## Cer 20:0;O3/24:0

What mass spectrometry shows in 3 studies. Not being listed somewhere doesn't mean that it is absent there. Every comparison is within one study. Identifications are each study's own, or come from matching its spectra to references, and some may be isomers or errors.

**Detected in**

* bone (Homo sapiens) | 1 study
* small intestine (Mus musculus) | 1 study

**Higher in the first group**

* plasma of female mice with experimental autoimmune encephalomyelitis; lauric acid-rich diet vs normal chow, both with vehicle: 1.8× (n=9)